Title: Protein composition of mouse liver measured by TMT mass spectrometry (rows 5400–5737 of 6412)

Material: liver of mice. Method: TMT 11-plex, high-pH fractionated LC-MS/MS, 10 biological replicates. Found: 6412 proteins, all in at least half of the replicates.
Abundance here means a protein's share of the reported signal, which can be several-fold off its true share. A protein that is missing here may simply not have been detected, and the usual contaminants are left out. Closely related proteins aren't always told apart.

Nbr1 (Neighbor of Brca1 gene 1): 12 ppm
Map2k7 (Dual specificity mitogen-activated protein kinase kinase 7): 12 ppm
Clptm1l (Lipid scramblase CLPTM1L): 12 ppm
Rassf6 (Ras association domain-containing protein 6): 12 ppm
Paip2 (Uncharacterized protein): 12 ppm
Kalrn (Kalirin): 12 ppm
Naa38 (N-alpha-acetyltransferase 38, NatC auxiliary subunit): 12 ppm
Usp48 (Ubiquitin carboxyl-terminal hydrolase 48): 12 ppm
Riox1 (Ribosomal oxygenase 1): 12 ppm
Vti1a (Vesicle transport through interaction with t-SNAREs homolog 1A): 12 ppm
Ntm (Uncharacterized protein): 12 ppm
Smim26 (Gene model 561, (NCBI)): 12 ppm
Nosip (Nitric oxide synthase-interacting protein): 12 ppm
Mtrfr (Mitochondrial translation release factor in rescue): 11 ppm
Lrrc8a (Volume-regulated anion channel subunit LRRC8A): 11 ppm
Rtp3 (Receptor transporter protein 3): 11 ppm
Ap4m1 (Uncharacterized protein): 11 ppm
Sowahc (Ankyrin repeat domain-containing protein SOWAHC): 11 ppm
Avl9 (Late secretory pathway protein AVL9 homolog): 11 ppm
Col3a1 (MKIAA4231 protein): 11 ppm
Armc6 (Armadillo repeat-containing protein 6): 11 ppm
Ppp3cb (Serine/threonine-protein phosphatase 2B catalytic subunit beta isoform): 11 ppm
Sema4a (Semaphorin-4A): 11 ppm
Ranbp9 (Ran-binding protein 9): 11 ppm
Reep4 (Receptor expression-enhancing protein): 11 ppm
Ccdc12 (Coiled-coil domain-containing protein 12): 11 ppm
Mlf2 (Uncharacterized protein): 11 ppm
Gpatch11 (G patch domain-containing protein 11): 11 ppm
Znf593 (Zinc finger protein 593): 11 ppm
Nol8 (Nucleolar protein 8): 11 ppm
Ambra1 (Activating molecule in BECN1-regulated autophagy protein 1): 11 ppm
Mta3 (Metastasis-associated protein MTA3): 11 ppm
Ninj1 (Ninjurin 1, isoform CRA_a): 11 ppm
Card6 (Caspase recruitment domain family, member 6): 11 ppm
Akap12 (A kinase (PRKA) anchor protein (Gravin) 12): 11 ppm
Ubqln4 (Ubiquilin-4): 11 ppm
Senp3 (Sentrin-specific protease 3): 11 ppm
Sparcl1 (SPARC-like protein 1): 11 ppm
OTTMUSCASG00059419 (Peroxisome assembly protein 12): 11 ppm
Gabpb1 (GA-binding protein subunit beta-1): 11 ppm
Eef2k (Eukaryotic elongation factor 2 kinase): 11 ppm
Ighg (Ighg protein): 11 ppm
Gtf2h3 (General transcription factor IIH, polypeptide 3): 11 ppm
Atrn (Attractin): 11 ppm
Eral1 (GTPase Era, mitochondrial): 11 ppm
Pcsk6 (Proprotein convertase subtilisin/kexin type 6): 11 ppm
Chrac1 (Chromatin accessibility complex protein 1): 11 ppm
Ift25 (Intraflagellar transport protein 25 homolog): 11 ppm
Parg (Poly(ADP-ribose) glycohydrolase): 11 ppm
Rnf25 (E3 ubiquitin-protein ligase RNF25): 11 ppm
Nudt13 (NAD(P)H pyrophosphatase NUDT13, mitochondrial): 11 ppm
Slc25a24 (Mitochondrial adenyl nucleotide antiporter SLC25A24): 11 ppm
Pdpr (Pyruvate dehydrogenase phosphatase regulatory subunit, mitochondrial): 11 ppm
Basp1 (Brain acid soluble protein 1): 11 ppm
Pfkfb3 (6-phosphofructo-2-kinase/fructose-2, 6-biphosphatase 3 splice variant 2): 11 ppm
Hhex (Hematopoietically-expressed homeobox protein Hhex): 11 ppm
Zfp422 (Zinc finger protein 22): 11 ppm
Pomp (Proteasome maturation protein): 11 ppm
Morc3 (MORC family CW-type zinc finger protein 3): 11 ppm
Mtmr14 (Phosphatidylinositol-3,5-bisphosphate 3-phosphatase MTMR14): 11 ppm
Tnnt3 (Troponin T fast skeletal muscle isoform): 11 ppm
Kin (DNA/RNA-binding protein KIN17): 11 ppm
Med28 (Mediator of RNA polymerase II transcription subunit 28): 11 ppm
Slc27a1 (Solute carrier family 27 (Fatty acid transporter), member 1, isoform CRA_a): 11 ppm
Zc3h13 (Zinc finger CCCH domain-containing protein 13): 11 ppm
Ramac (RNA guanine-N7 methyltransferase activating subunit): 11 ppm
Uaca (Uveal autoantigen with coiled-coil domains and ankyrin repeats): 11 ppm
Nckipsd (NCK-interacting protein with SH3 domain): 11 ppm
Exog (Nuclease EXOG, mitochondrial): 11 ppm
Col6a6 (Collagen alpha-6(VI) chain): 11 ppm
Ufsp1 (Ufm1-specific protease 1): 11 ppm
Kdm5a (Lysine-specific demethylase 5A): 11 ppm
Pde8a (Phosphodiesterase): 11 ppm
Fam169b (Protein FAM169B): 11 ppm
St7 (Suppressor of tumorigenicity 7 protein): 11 ppm
Mtfmt (Uncharacterized protein): 11 ppm
Tmed3 (Transmembrane emp24 domain-containing protein 3): 11 ppm
Alg12 (Dol-P-Man:Man(7)GlcNAc(2)-PP-Dol alpha-1,6-mannosyltransferase): 11 ppm
Pop7 (Ribonuclease P protein subunit p20): 11 ppm
Tssc4 (U5 small nuclear ribonucleoprotein TSSC4): 11 ppm
Pex16 (Peroxisomal membrane protein PEX16): 11 ppm
Wipf2 (WAS/WASL-interacting protein family member 2): 11 ppm
Yod1 (Ubiquitin thioesterase OTU1): 11 ppm
Sfxn3 (Sideroflexin-3): 11 ppm
Arl15 (ADP-ribosylation factor-like protein 15): 11 ppm
Ergic2 (Endoplasmic reticulum-Golgi intermediate compartment protein 2): 11 ppm
Slc9a9 (Sodium/hydrogen exchanger): 11 ppm
Golga7 (Golgin subfamily A member 7): 11 ppm
Borcs8 (BLOC-1-related complex subunit 8): 11 ppm
Lamtor3 (Ragulator complex protein LAMTOR3): 10 ppm
Usp6nl (USP6 N-terminal-like protein): 10 ppm
Usp33 (Ubiquitin carboxyl-terminal hydrolase 33): 10 ppm
Ccny (Cyclin-Y): 10 ppm
Mrps14 (Small ribosomal subunit protein uS14m): 10 ppm
Tango6 (Transport and Golgi organization protein 6 homolog): 10 ppm
Cfp (Properdin): 10 ppm
Arfrp1 (ADP-ribosylation factor-related protein 1): 10 ppm
Ebp (3-beta-hydroxysteroid-Delta(8),Delta(7)-isomerase): 10 ppm
Ciao2b (Cytosolic iron-sulfur assembly component 2B): 10 ppm
Kras (Uncharacterized protein): 10 ppm
Fnbp1l (Formin-binding protein 1-like): 10 ppm
Nudt3 (Diphosphoinositol polyphosphate phosphohydrolase 1): 10 ppm
Fam160a2 (FTS and Hook-interacting protein): 10 ppm
Ell (RNA polymerase II elongation factor ELL): 10 ppm
Hmgn3 (High mobility group nucleosome-binding domain-containing protein 3): 10 ppm
Fas (Tumor necrosis factor receptor superfamily member 6): 10 ppm
Chchd5 (Coiled-coil-helix-coiled-coil-helix domain containing 5): 10 ppm
D17H6S53E (DNA segment, Chr 17, human D6S53E): 10 ppm
Itga3 (Integrin alpha-3): 10 ppm
Fig4 (Uncharacterized protein): 10 ppm
Tab1 (TGF-beta-activated kinase 1 and MAP3K7-binding protein 1): 10 ppm
Pja1 (E3 ubiquitin-protein ligase Praja-1): 10 ppm
Tdp2 (Tyrosyl-DNA phosphodiesterase 2): 10 ppm
Ints2 (Uncharacterized protein): 10 ppm
Gnb4 (Guanine nucleotide-binding protein subunit beta-4): 10 ppm
S100a16 (Protein S100-A16): 10 ppm
Irf2bpl (Probable E3 ubiquitin-protein ligase IRF2BPL): 10 ppm
Col5a2 (Collagen alpha-2(V) chain): 10 ppm
Nol9 (Polynucleotide 5'-hydroxyl-kinase NOL9): 10 ppm
Gba2 (Non-lysosomal glucosylceramidase): 10 ppm
Rex1bd (Required for excision 1-B domain-containing protein): 10 ppm
Mterf4 (Transcription termination factor 4, mitochondrial): 10 ppm
Nbeal1 (Neurobeachin-like 1): 10 ppm
Tubb1 (Tubulin beta-1 chain): 10 ppm
Dennd1a (DENN domain-containing protein 1A): 10 ppm
Nsrp1 (Nuclear speckle splicing regulatory protein 1): 10 ppm
Fxyd1 (Phospholemman): 10 ppm
Rcsd1 (CapZ-interacting protein): 10 ppm
Selenos (Selenoprotein S): 9.9 ppm
Mettl2 (tRNA N(3)-cytidine methyltransferase METTL2): 9.9 ppm
Fam3a (Novel protein): 9.9 ppm
Bcl7a (B-cell CLL/lymphoma 7 protein family member A): 9.9 ppm
Nme7 (Nucleoside diphosphate kinase homolog 7): 9.9 ppm
Rab29 (Ras-related protein Rab-7L1): 9.9 ppm
Sppl2a (Signal peptide peptidase-like 2A): 9.9 ppm
Pop1 (Processing of 1, ribonuclease P/MRP family, (S. cerevisiae)): 9.9 ppm
Snx21 (Sorting nexin-21): 9.9 ppm
Ctss (Uncharacterized protein): 9.9 ppm
Bms1 (MKIAA0187 protein): 9.9 ppm
Arhgef5 (Rho guanine nucleotide exchange factor 5): 9.9 ppm
Cdh13 (Cadherin 13): 9.9 ppm
Srebf1 (Sterol regulatory element-binding protein 1): 9.8 ppm
Mtmr3 (Phosphatidylinositol-3,5-bisphosphate 3-phosphatase MTMR3): 9.8 ppm
Ctdspl2 (CTD small phosphatase-like protein 2): 9.8 ppm
Naaa (Uncharacterized protein): 9.8 ppm
Spats2 (Spermatogenesis-associated serine-rich protein 2): 9.8 ppm
Carmil1 (F-actin-uncapping protein LRRC16A): 9.8 ppm
Rab30 (Ras-related protein Rab-30): 9.8 ppm
Syf2 (Pre-mRNA-splicing factor SYF2): 9.8 ppm
Nectin3 (Nectin-3): 9.7 ppm
Zwint (Outer kinetochore KNL1 complex subunit ZWINT): 9.7 ppm
Tcf20 (Transcription factor 20): 9.7 ppm
Dnlz (DNL-type zinc finger protein): 9.7 ppm
Sh2b1 (SH2B adapter protein 1): 9.7 ppm
Q9D7E4 (UPF0449 protein C19orf25 homolog): 9.7 ppm
Bri3bp (BRI3-binding protein): 9.7 ppm
Immp2l (Mitochondrial inner membrane protease subunit 2): 9.6 ppm
Sec22a (SEC22 vesicle trafficking protein homologe A (S. cerevisiae)): 9.6 ppm
Zfp592 (C2H2-type domain-containing protein): 9.6 ppm
Dnajb14 (DnaJ homolog subfamily B member 14): 9.6 ppm
Mterf2 (Transcription termination factor 2, mitochondrial): 9.6 ppm
Cep170b (Centrosomal protein of 170 kDa protein B): 9.6 ppm
Wipf3 (WAS/WASL-interacting protein family member 3): 9.6 ppm
Epm2a (Laforin): 9.6 ppm
Slc25a44 (Uncharacterized protein): 9.6 ppm
Fndc3b (Fibronectin type III domain-containing protein 3B): 9.6 ppm
Hdac10 (Polyamine deacetylase HDAC10): 9.5 ppm
Nde1 (Nuclear distribution protein nudE homolog 1): 9.5 ppm
Stk39 (STE20/SPS1-related proline-alanine-rich protein kinase): 9.5 ppm
Utp4 (Uncharacterized protein): 9.5 ppm
H2-Aa (H-2 class II histocompatibility antigen, A-B alpha chain): 9.5 ppm
Q3TQI7 (Splicing factor C9orf78 homolog): 9.5 ppm
Arhgap25 (Rho GTPase-activating protein 25): 9.5 ppm
Mbnl2 (Muscleblind-like protein 2): 9.5 ppm
Prmt7 (Protein arginine N-methyltransferase 7): 9.5 ppm
Rfc1 (Replication factor C subunit 1): 9.5 ppm
Cnot11 (CCR4-NOT transcription complex subunit 11): 9.4 ppm
Pomt2 (Protein O-mannosyl-transferase 2): 9.4 ppm
Atf7 (Activating transcription factor 7, isoform CRA_a): 9.4 ppm
Rcn3 (Reticulocalbin-3): 9.4 ppm
Wdr24 (GATOR2 complex protein WDR24): 9.4 ppm
Ndufaf5 (Arginine-hydroxylase NDUFAF5, mitochondrial): 9.4 ppm
Mical3 ([F-actin]-monooxygenase MICAL3): 9.4 ppm
Rbm6 (RNA-binding motif protein 6): 9.4 ppm
H2-Q7 (H-2 class I histocompatibility antigen, Q7 alpha chain): 9.3 ppm
Ints14 (Integrator complex subunit 14): 9.3 ppm
Selenok (Selenoprotein K): 9.3 ppm
Ccdc174 (Coiled-coil domain-containing protein 174): 9.3 ppm
Traf6 (TNF receptor-associated factor 6): 9.3 ppm
Suds3 (Sin3 histone deacetylase corepressor complex component SDS3): 9.3 ppm
Gm12250 (Interferon-gamma-inducible GTPase 10): 9.3 ppm
Zer1 (Protein zer-1 homolog): 9.3 ppm
Casc3 (Protein CASC3): 9.2 ppm
Eef1akmt4-Ece2 (EEF1AKMT4-ECE2 readthrough transcript protein): 9.2 ppm
Nos1ap (Carboxyl-terminal PDZ ligand of neuronal nitric oxide synthase protein): 9.2 ppm
Rnf135 (E3 ubiquitin-protein ligase RNF135): 9.2 ppm
Ovca2 (Esterase OVCA2): 9.2 ppm
Pip5k1c (Phosphatidylinositol 4-phosphate 5-kinase type-1 gamma): 9.2 ppm
Map3k7 (Mitogen-activated protein kinase kinase kinase 7): 9.2 ppm
Vma22 (Vacuolar ATPase assembly protein VMA22): 9.2 ppm
Ncoa4 (Nuclear receptor coactivator 4): 9.2 ppm
Msr1 (Macrophage scavenger receptor types I and II): 9.2 ppm
Ankrd44 (Serine/threonine-protein phosphatase 6 regulatory ankyrin repeat subunit B): 9.2 ppm
Smarcb1 (SWI/SNF related, matrix associated, actin dependent regulator of chromatin, subfamily b, member 1, isoform CRA_a): 9.2 ppm
Jmjd6 (Phosphatidylserine receptor transcript variant 2): 9.2 ppm
Pfn2 (Profilin-2): 9.2 ppm
Arhgef37 (Rho guanine nucleotide exchange factor 37): 9.1 ppm
Psat1 (Phosphoserine aminotransferase): 9.1 ppm
Spg21 (Spastic paraplegia 21 homolog (Human)): 9.1 ppm
Saal1 (Synoviocyte proliferation-associated in collagen-induced arthritis 1): 9.1 ppm
Pitpnm2 (Membrane-associated phosphatidylinositol transfer protein 2): 9.1 ppm
Zc3h7a (Zinc finger CCCH type-containing 7 A): 9.1 ppm
Taf9 (Transcription initiation factor TFIID subunit 9): 9.1 ppm
Wac (WW domain-containing adapter protein with coiled-coil): 9.1 ppm
Grcc10 (Protein C10): 9.1 ppm
Tbl1xr1 (F-box-like/WD repeat-containing protein TBL1XR1): 9 ppm
Dcaf5 (DDB1- and CUL4-associated factor 5): 9 ppm
Gp5 (Platelet glycoprotein V): 9 ppm
Tmem102 (Transmembrane protein 102): 9 ppm
Smarcc1 (SWI/SNF complex subunit SMARCC1): 9 ppm
Rabepk (Rab9 effector protein with kelch motifs): 9 ppm
Fyn (Tyrosine-protein kinase Fyn): 9 ppm
Keap1 (Kelch-like ECH-associated protein 1): 9 ppm
Ttc4 (Uncharacterized protein): 9 ppm
Ripor1 (Rho family-interacting cell polarization regulator 1): 8.9 ppm
Igfbp1 (Insulin-like growth factor-binding protein 1): 8.9 ppm
Cldnd1 (Claudin domain-containing protein 1): 8.9 ppm
Herpud1 (MKIAA0025 protein): 8.9 ppm
Tada3 (Transcriptional adapter 3): 8.9 ppm
Ighg3 (Immunoglobulin heavy constant gamma 3): 8.9 ppm
Nol7 (U3 small nucleolar RNA-associated protein NOL7): 8.9 ppm
Nup43 (Nucleoporin Nup43): 8.9 ppm
Cox18 (Cox18 protein): 8.8 ppm
Cep350 (Centrosome-associated protein 350): 8.8 ppm
Dusp22 (Dual specificity protein phosphatase 22): 8.8 ppm
Rcor1 (REST corepressor 1): 8.8 ppm
Clcn7 (Chloride channel protein): 8.8 ppm
Tinf2 (TERF1-interacting nuclear factor 2): 8.8 ppm
Fbxo30 (F-box only protein 30): 8.8 ppm
Dda1 (DET1- and DDB1-associated protein 1): 8.7 ppm
Pelp1 (Proline, glutamic acid and leucine rich protein 1): 8.7 ppm
Msrb3 (Methionine-R-sulfoxide reductase B3, mitochondrial): 8.7 ppm
Med4 (Mediator of RNA polymerase II transcription subunit 4): 8.7 ppm
Fam151b (Protein FAM151B): 8.7 ppm
Adgre1 (Adhesion G protein-coupled receptor E1): 8.7 ppm
R3hdm1 (R3H domain-containing 1): 8.7 ppm
Rell1 (RELT-like protein 1): 8.7 ppm
Ncoa2 (Nuclear receptor coactivator 2): 8.7 ppm
Arhgef6 (Rho guanine nucleotide exchange factor 6): 8.6 ppm
Gmeb2 (Glucocorticoid modulatory element-binding protein 2): 8.6 ppm
Rbm15b (Putative RNA-binding protein 15B): 8.6 ppm
Prkce (Protein kinase C epsilon type): 8.6 ppm
Slc25a19 (Solute carrier family 25 (Mitochondrial thiamine pyrophosphate carrier), member 19): 8.6 ppm
Tomm7 (Mitochondrial import receptor subunit TOM7 homolog): 8.6 ppm
N4bp2 (NEDD4-binding protein 2): 8.6 ppm
Ntmt1 (N-terminal Xaa-Pro-Lys N-methyltransferase 1): 8.6 ppm
Arf2 (ADP-ribosylation factor 2): 8.6 ppm
Zfyve16 (Zinc finger FYVE domain-containing protein 16): 8.5 ppm
Whamm (WASP homolog-associated protein with actin, membranes and microtubules): 8.5 ppm
Pstk (L-seryl-tRNA(Sec) kinase): 8.5 ppm
Ebag9 (Receptor-binding cancer antigen expressed on SiSo cells): 8.5 ppm
Evl (Ena/VASP-like protein): 8.5 ppm
Znf281 (Zinc finger protein 281): 8.5 ppm
Sugp1 (SURP and G-patch domain-containing protein 1): 8.5 ppm
Mta1 (Metastasis-associated protein MTA1 isoform 9): 8.5 ppm
Sptlc2 (Serine palmitoyltransferase 2): 8.5 ppm
Apbb1ip (Amyloid beta (A4) protein-binding, family B, member 1 interacting protein): 8.5 ppm
Ebpl (Emopamil-binding protein-like): 8.5 ppm
Efemp1 (EGF-containing fibulin-like extracellular matrix protein 1): 8.5 ppm
Derpc (Decreased expression in renal and prostate cancer protein): 8.5 ppm
Cfap20 (Cilia- and flagella-associated protein 20): 8.5 ppm
Ppp6r2 (SAPS domain family, member 2, isoform CRA_a): 8.5 ppm
A0A2I3BQ53 (Uncharacterized protein): 8.5 ppm
Map2 (Microtubule-associated protein 2): 8.5 ppm
Nfyb (Uncharacterized protein): 8.5 ppm
Dock8 (Dedicator of cytokinesis 8): 8.5 ppm
Rreb1 (Ras-responsive element-binding protein 1): 8.5 ppm
Cdk4 (Cyclin-dependent kinase 4): 8.4 ppm
Smug1 (Single-strand selective monofunctional uracil DNA glycosylase): 8.4 ppm
Snrnp27 (U4/U6.U5 small nuclear ribonucleoprotein 27 kDa protein): 8.4 ppm
Camk1 (Calcium/calmodulin-dependent protein kinase I): 8.4 ppm
H2-Ab1 (Histocompatibility 2, class II antigen A, beta 1): 8.4 ppm
Pnisr (Arginine/serine-rich protein PNISR): 8.4 ppm
Repin1 (Replication initiator 1): 8.4 ppm
Vipas39 (Uncharacterized protein): 8.4 ppm
Q3U6N9 (UPF0488 protein C8orf33 homolog): 8.4 ppm
Wdr6 (Uncharacterized protein): 8.4 ppm
Klhdc7a (Kelch domain-containing protein 7A): 8.4 ppm
Sash1 (SAM and SH3 domain-containing protein 1): 8.3 ppm
Dcaf13 (DDB1- and CUL4-associated factor 13): 8.3 ppm
Bloc1s5 (Biogenesis of lysosome-related organelles complex 1 subunit 5): 8.3 ppm
Nes (Nestin): 8.3 ppm
Rsrc2 (Arginine/serine-rich coiled-coil protein 2): 8.3 ppm
Q99KU6 (Bombesin receptor-activated protein C6orf89 homolog): 8.3 ppm
Cpeb4 (Cytoplasmic polyadenylation element-binding protein 4): 8.3 ppm
Abhd17a (Alpha/beta hydrolase domain-containing protein 17A): 8.3 ppm
Wdr46 (WD repeat-containing protein 46): 8.2 ppm
Rnf5 (E3 ubiquitin-protein ligase RNF5): 8.2 ppm
Elmo2 (Engulfment and cell motility protein 2): 8.2 ppm
Saysd1 (SAYSvFN domain-containing protein 1): 8.2 ppm
Slc12a2 (Solute carrier family 12 member 2): 8.2 ppm
Rps6kc1 (Ribosomal protein S6 kinase delta-1): 8.2 ppm
Rpa2 (Replication protein A2): 8.2 ppm
Zbp1 (Z-DNA-binding protein 1): 8.2 ppm
Vav1 (Proto-oncogene vav): 8.2 ppm
Snx10 (Uncharacterized protein): 8.2 ppm
Med25 (Mediator of RNA polymerase II transcription subunit 25): 8.2 ppm
Atg4a-ps (Cysteine protease): 8.2 ppm
Habp2 (Factor VII-activating protease): 8.1 ppm
Gabarap (Gamma-aminobutyric acid receptor associated protein, isoform CRA_c): 8.1 ppm
Ankrd49 (Ankyrin repeat domain-containing protein 49): 8.1 ppm
Ggt6 (Glutathione hydrolase 6): 8.1 ppm
Stra6l (Stimulated by retinoic acid gene 6 protein-like): 8.1 ppm
Kctd10 (BTB/POZ domain-containing adapter for CUL3-mediated RhoA degradation protein 3): 8.1 ppm
Mrm3 (rRNA methyltransferase 3, mitochondrial): 8.1 ppm
Ciao2a (Cytosolic iron-sulfur assembly component 2A): 8.1 ppm
Cdc37l1 (Hsp90 co-chaperone Cdc37-like 1): 8 ppm
Gnpda2 (Glucosamine-6-phosphate deaminase 2): 8 ppm
Gltpd2 (Glycolipid transfer protein domain-containing protein 2): 8 ppm
Prkcz (Protein kinase C): 8 ppm
Adat1 (tRNA-specific adenosine deaminase 1): 8 ppm
Cebpb (CCAAT/enhancer-binding protein beta): 8 ppm
Egln1 (Egl nine homolog 1): 8 ppm
0610012G03Rik (RIKEN cDNA 0610012G03 gene): 8 ppm
Sbf2 (Myotubularin-related protein 13): 7.9 ppm
Smad1 (Mothers against decapentaplegic homolog 1): 7.9 ppm
Unk (RING finger protein unkempt homolog): 7.9 ppm
Rpusd4 (Pseudouridylate synthase RPUSD4, mitochondrial): 7.9 ppm
Ogfod2 (2-oxoglutarate and iron-dependent oxygenase domain-containing protein 2): 7.9 ppm
Dnajc17 (DnaJ homolog subfamily C member 17): 7.9 ppm
Dph2 (2-(3-amino-3-carboxypropyl)histidine synthase subunit 2): 7.9 ppm
Abhd10 (Palmitoyl-protein thioesterase ABHD10, mitochondrial): 7.9 ppm
Ints10 (Integrator complex subunit 10): 7.9 ppm
X5J4R8 (IgM heavy chain VDJ region): 7.9 ppm
Sh3bp5 (SH3 domain-binding protein 5): 7.8 ppm
Opa3 (Optic atrophy 3 protein homolog): 7.8 ppm
Polr3e (Uncharacterized protein): 7.8 ppm
Atp6v1g1 (V-type proton ATPase subunit G): 7.8 ppm